# Protein changes in untreated human A375 melanoma cells after 12 hours of further culture

A375 melanoma cells were seeded a day in advance and left untreated, then harvested at the start and 12 hours later. The comparison shows how the proteome drifts during routine culture without any drug, the baseline against which drug-treated cells are usually judged.

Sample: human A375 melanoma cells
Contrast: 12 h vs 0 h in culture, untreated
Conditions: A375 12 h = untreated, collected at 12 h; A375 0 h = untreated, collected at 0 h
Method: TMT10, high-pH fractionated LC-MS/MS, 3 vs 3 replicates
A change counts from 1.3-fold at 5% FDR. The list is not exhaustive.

Of 9054 proteins tested, 2 were higher and 9 lower in “A375 12 h” than in “A375 0 h”.

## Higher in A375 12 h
MAGEA4, Melanoma-associated antigen 4 | 1.6×, q=0.04
PDCD4, Programmed cell death protein 4 | 1.4×, q=0.04

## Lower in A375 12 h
RMDN2, Regulator of microtubule dynamics protein 2 | 3.2×, q=0.04
MTPN, Myotrophin | 1.8×, q=0.04
IGF2, Insulin-like growth factor 2 | 1.8×, q=0.04
CCN2, CCN family member 2 | 1.6×, q=0.04
CORO2A, Coronin-2A | 1.5×, q=0.04
COX5A, Cytochrome c oxidase subunit 5A, mitochondrial | 1.4×, q=0.04
CLSPN, Claspin | 1.4×, q=0.04
FOSL1, Fos-related antigen 1 | 1.4×, q=0.04
PEA15, Astrocytic phosphoprotein PEA-15 | 1.4×, q=0.04

Few proteins pass the test for change over this short interval. Some that fall, including CCN2 (CTGF) and FOSL1, are products of growth-factor and serum-responsive signalling, consistent with cells settling after seeding and as the medium is conditioned.